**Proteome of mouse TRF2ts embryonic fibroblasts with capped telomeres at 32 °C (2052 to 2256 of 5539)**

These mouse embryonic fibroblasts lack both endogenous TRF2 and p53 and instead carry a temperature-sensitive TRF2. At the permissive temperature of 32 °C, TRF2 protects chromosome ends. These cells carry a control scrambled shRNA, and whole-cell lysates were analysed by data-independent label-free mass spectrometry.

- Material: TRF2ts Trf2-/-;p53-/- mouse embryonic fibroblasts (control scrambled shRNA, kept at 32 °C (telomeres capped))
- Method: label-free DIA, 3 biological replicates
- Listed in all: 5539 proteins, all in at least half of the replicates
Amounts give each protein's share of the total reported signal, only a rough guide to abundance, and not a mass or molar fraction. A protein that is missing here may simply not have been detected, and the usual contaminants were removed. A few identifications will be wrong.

rank	symbol	protein	abundance (ppm)
2052	Cdkn2aip	CDKN2A-interacting protein	46
2053	Tacc3	Transforming acidic coiled-coil-containing protein 3	46
2054	Chmp5	Charged multivesicular body protein 5	46
2055	Rab8a	Ras-related protein Rab-8A	46
2056	Cnot2	CCR4-NOT transcription complex subunit 2	45
2057	Cnot9	CCR4-NOT transcription complex subunit 9	45
2058	Fto	Alpha-ketoglutarate-dependent dioxygenase FTO	45
2059	Csnk1a1	Casein kinase I isoform alpha	45
2060	Rbm15	RNA-binding protein 15	45
2061	Prrc2b	Protein PRRC2B	45
2062	Dnajc9	DnaJ homolog subfamily C member 9	45
2063	Ndufa7	NADH dehydrogenase [ubiquinone] 1 alpha subcomplex subunit 7	45
2064	Rpa3	Replication protein A 14 kDa subunit	45
2065	Pam16	Mitochondrial import inner membrane translocase subunit TIM16	45
2066	Micu1	Calcium uptake protein 1, mitochondrial	45
2067	Nudt9	ADP-ribose pyrophosphatase, mitochondrial	45
2068	Gpx8	Probable glutathione peroxidase 8	45
2069	Tubg1	Tubulin gamma-1 chain	45
2070	Mapk3	Mitogen-activated protein kinase 3	45
2071	Necap2	Adaptin ear-binding coat-associated protein 2	45
2072	Mmgt1	ER membrane protein complex subunit 5	45
2073	Knop1	Lysine-rich nucleolar protein 1	45
2074	Rela	Transcription factor p65	45
2075	Bax	Apoptosis regulator BAX	45
2076	Llgl1	Lethal(2) giant larvae protein homolog 1	45
2077	Ak3	GTP:AMP phosphotransferase AK3, mitochondrial	45
2078	Plod3	Multifunctional procollagen lysine hydroxylase and glycosyltransferase LH3	45
2079	Pnisr	Arginine/serine-rich protein PNISR	45
2080	Nfkb2	Nuclear factor NF-kappa-B p100 subunit	45
2081	Ndufa6	NADH dehydrogenase [ubiquinone] 1 alpha subcomplex subunit 6	45
2082	Msrb3	Methionine-R-sulfoxide reductase B3, mitochondrial	45
2083	Babam1	BRISC and BRCA1-A complex member 1	44
2084	Q8VCE4	Uncharacterized protein C9orf40 homolog	44
2085	Ctsa	Lysosomal protective protein	44
2086	Znf638	Zinc finger protein 638	44
2087	Nipsnap2	Protein NipSnap homolog 2	44
2088	Coq6	Ubiquinone biosynthesis monooxygenase COQ6, mitochondrial	44
2089	Ccdc47	PAT complex subunit CCDC47	44
2090	Ntan1	Protein N-terminal asparagine amidohydrolase	44
2091	Nipbl	Nipped-B-like protein	44
2092	Ndrg1	Protein NDRG1	44
2093	Jmjd1c	Probable JmjC domain-containing histone demethylation protein 2C	44
2094	Esf1	ESF1 homolog	44
2095	Ripk1	Receptor-interacting serine/threonine-protein kinase 1	44
2096	Nae1	NEDD8-activating enzyme E1 regulatory subunit	44
2097	Man2b2	Epididymis-specific alpha-mannosidase	44
2098	Strn	Striatin	44
2099	Ddx51	ATP-dependent RNA helicase DDX51	44
2100	Pcbp4	Poly(rC)-binding protein 4	44
2101	Sra1	Steroid receptor RNA activator 1	44
2102	Rheb	GTP-binding protein Rheb	44
2103	Etf1	Eukaryotic peptide chain release factor subunit 1	44
2104	Nt5c3b	7-methylguanosine phosphate-specific 5'-nucleotidase	44
2105	Rad50	DNA repair protein RAD50	44
2106	Cops5	COP9 signalosome complex subunit 5	44
2107	Pard3	Partitioning defective 3 homolog	43
2108	Pip4p2	Type 2 phosphatidylinositol 4,5-bisphosphate 4-phosphatase	43
2109	Akap1	A-kinase anchor protein 1, mitochondrial	43
2110	Znhit3	Zinc finger HIT domain-containing protein 3	43
2111	Rab21	Ras-related protein Rab-21	43
2112	Get3	ATPase GET3	43
2113	Xrcc6	X-ray repair cross-complementing protein 6	43
2114	Pno1	RNA-binding protein PNO1	43
2115	Atp6v1f	V-type proton ATPase subunit F	43
2116	Bgn	Biglycan	43
2117	Commd8	COMM domain-containing protein 8	43
2118	Znf516	Zinc finger protein 516	43
2119	Nop53	Ribosome biogenesis protein NOP53	43
2120	Far1	Fatty acyl-CoA reductase 1	43
2121	Mdp1	Magnesium-dependent phosphatase 1	43
2122	Vac14	Protein VAC14 homolog	43
2123	Pelp1	Proline-, glutamic acid- and leucine-rich protein 1	43
2124	Ctbp2	C-terminal-binding protein 2	43
2125	Smad1/Smad5	Mothers against decapentaplegic homolog 1	43
2126	Ascc2	Activating signal cointegrator 1 complex subunit 2	43
2127	Nelfe	Negative elongation factor E	43
2128	Ccdc88a	Girdin	43
2129	Wtap	Pre-mRNA-splicing regulator WTAP	43
2130	Mrpl38	Large ribosomal subunit protein mL38	43
2131	Rex1bd	Required for excision 1-B domain-containing protein	43
2132	Rab10	Ras-related protein Rab-10	43
2133	Lsm14a	Protein LSM14 homolog A	43
2134	Ccar2	Cell cycle and apoptosis regulator protein 2	43
2135	Gigyf2	GRB10-interacting GYF protein 2	43
2136	Wipf1	WAS/WASL-interacting protein family member 1	43
2137	Pea15	Astrocytic phosphoprotein PEA-15	42
2138	Stam2	Signal transducing adapter molecule 2	42
2139	Cdc27	Cell division cycle protein 27 homolog	42
2140	Afg2a	ATPase family gene 2 protein homolog A	42
2141	Gak	Cyclin-G-associated kinase	42
2142	Pfkm	ATP-dependent 6-phosphofructokinase, muscle type	42
2143	Pom121	Nuclear envelope pore membrane protein POM 121	42
2144	Tsg101	Tumor susceptibility gene 101 protein	42
2145	Pex39	Peroxisomal biogenesis factor 39	42
2146	Rprd1b	Regulation of nuclear pre-mRNA domain-containing protein 1B	42
2147	Ddx20	Probable ATP-dependent RNA helicase DDX20	42
2148	Arhgef7	Rho guanine nucleotide exchange factor 7	42
2149	Slc25a12	Electrogenic aspartate/glutamate antiporter SLC25A12, mitochondrial	42
2150	Ndufb8	NADH dehydrogenase [ubiquinone] 1 beta subcomplex subunit 8, mitochondrial	42
2151	Sh3pxd2b	SH3 and PX domain-containing protein 2B	42
2152	Ppp1r21	Protein phosphatase 1 regulatory subunit 21	42
2153	Atp6ap1	V-type proton ATPase subunit S1	42
2154	Cdc73	Parafibromin	42
2155	Prim1	DNA primase small subunit	42
2156	Zc3h11a	Zinc finger CCCH domain-containing protein 11A	42
2157	Memo1	Protein MEMO1	42
2158	Ddi2	Protein DDI1 homolog 2	41
2159	Dnah8	Dynein axonemal heavy chain 8	41
2160	Plscr3	Phospholipid scramblase 3	41
2161	Ndufa8	NADH dehydrogenase [ubiquinone] 1 alpha subcomplex subunit 8	41
2162	Hspb1	Heat shock protein beta-1	41
2163	Ahctf1	Protein ELYS	41
2164	Faf2	FAS-associated factor 2	41
2165	Phc2	Polyhomeotic-like protein 2	41
2166	Clip1	CAP-Gly domain-containing linker protein 1	41
2167	Dvl2	Segment polarity protein dishevelled homolog DVL-2	41
2168	Otub1	Ubiquitin thioesterase OTUB1	41
2169	Dag1	Dystroglycan 1	41
2170	Ptbp3	Polypyrimidine tract-binding protein 3	41
2171	Vasp	Vasodilator-stimulated phosphoprotein	41
2172	Add1	Alpha-adducin	41
2173	Rala	Ras-related protein Ral-A	41
2174	Tmem30a	Cell cycle control protein 50A	41
2175	Mrps15	Small ribosomal subunit protein uS15m	41
2176	Aen	Apoptosis-enhancing nuclease	41
2177	Hells	Lymphocyte-specific helicase	41
2178	Utp15	U3 small nucleolar RNA-associated protein 15 homolog	41
2179	Znf622	Cytoplasmic 60S subunit biogenesis factor ZNF622	41
2180	Ctdp1	RNA polymerase II subunit A C-terminal domain phosphatase	41
2181	Akr7a2	Aflatoxin B1 aldehyde reductase member 2	41
2182	Pdcl3	Phosducin-like protein 3	41
2183	M6pr	Cation-dependent mannose-6-phosphate receptor	41
2184	Sumf2	Inactive C-alpha-formylglycine-generating enzyme 2	41
2185	Tbcc	Tubulin-specific chaperone C	41
2186	Dctn5	Dynactin subunit 5	40
2187	Cyfip1	Cytoplasmic FMR1-interacting protein 1	40
2188	Plxnb2	Plexin-B2	40
2189	Arf5	ADP-ribosylation factor 5	40
2190	Wdr18	WD repeat-containing protein 18	40
2191	Wdhd1	WD repeat and HMG-box DNA-binding protein 1	40
2192	Nudcd1	NudC domain-containing protein 1	40
2193	Ppil3	Peptidyl-prolyl cis-trans isomerase-like 3	40
2194	Pclaf	PCNA-associated factor	40
2195	Pex5	Peroxisomal targeting signal 1 receptor	40
2196	Coro1b	Coronin-1B	40
2197	Ctu2	Cytoplasmic tRNA 2-thiolation protein 2	40
2198	Aak1	AP2-associated protein kinase 1	40
2199	Mmp14	Matrix metalloproteinase-14	40
2200	Erc1	ELKS/Rab6-interacting/CAST family member 1	40
2201	Chrac1	Chromatin accessibility complex protein 1	40
2202	Fermt2	Fermitin family homolog 2	40
2203	Klc1	Kinesin light chain 1	40
2204	Ergic1	Endoplasmic reticulum-Golgi intermediate compartment protein 1	40
2205	Hmces	Abasic site processing protein HMCES	40
2206	Znf326	DBIRD complex subunit ZNF326	40
2207	Il1rl1	Interleukin-1 receptor-like 1	40
2208	Tma7	Translation machinery-associated protein 7	40
2209	Fam114a1	Protein Noxp20	40
2210	Kti12	Protein KTI12 homolog	40
2211	Lig3	DNA ligase 3	40
2212	Ppp1r10	Serine/threonine-protein phosphatase 1 regulatory subunit 10	40
2213	Smarcd2	SWI/SNF-related matrix-associated actin-dependent regulator of chromatin subfamily D member 2	40
2214	Tmtc3	Protein O-mannosyl-transferase TMTC3	40
2215	Srp9	Signal recognition particle 9 kDa protein	40
2216	Atad1	Outer mitochondrial transmembrane helix translocase	40
2217	Atp6v1c1	V-type proton ATPase subunit C 1	40
2218	Grhpr	Glyoxylate reductase/hydroxypyruvate reductase	40
2219	Mak16	Protein MAK16 homolog	40
2220	Commd9	COMM domain-containing protein 9	40
2221	Lztfl1	Leucine zipper transcription factor-like protein 1	40
2222	Drg2	Developmentally-regulated GTP-binding protein 2	40
2223	Ecpas	Proteasome adapter and scaffold protein ECM29	40
2224	Prkci	Protein kinase C iota type	40
2225	Rabl6	Rab-like protein 6	40
2226	Cip2a	Protein CIP2A	40
2227	Ncs1	Neuronal calcium sensor 1	40
2228	Lypla2	Acyl-protein thioesterase 2	40
2229	Ado	2-aminoethanethiol dioxygenase	40
2230	Smap	Small acidic protein	40
2231	Lgmn	Legumain	40
2232	Dnm1	Dynamin-1	40
2233	Mrps11	Small ribosomal subunit protein uS11m	40
2234	Cebpzos	Protein CEBPZOS	40
2235	Ttll4	Tubulin monoglutamylase TTLL4	40
2236	Vps28	Vacuolar protein sorting-associated protein 28 homolog	40
2237	Ptpn23	Tyrosine-protein phosphatase non-receptor type 23	40
2238	Ide	Insulin-degrading enzyme	40
2239	Amfr	E3 ubiquitin-protein ligase AMFR	40
2240	Cd2bp2	CD2 antigen cytoplasmic tail-binding protein 2	39
2241	Bcl2l13	Bcl-2-like protein 13	39
2242	Parva	Alpha-parvin	39
2243	Ncstn	Nicastrin	39
2244	Mrpl22	Large ribosomal subunit protein uL22m	39
2245	Ppp4r1	Serine/threonine-protein phosphatase 4 regulatory subunit 1	39
2246	Ptcd3	Small ribosomal subunit protein mS39	39
2247	Clasp1	CLIP-associating protein 1	39
2248	Gpnmb	Transmembrane glycoprotein NMB	39
2249	Mesd	LRP chaperone MESD	39
2250	Atp6v1d	V-type proton ATPase subunit D	39
2251	C4b	Complement C4-B	39
2252	Tmem43	Transmembrane protein 43	39
2253	Ddx24	ATP-dependent RNA helicase DDX24	39
2254	Crk	Adapter molecule crk	39
2255	Orc6	Origin recognition complex subunit 6	39
2256	Crnkl1	Crooked neck-like protein 1	39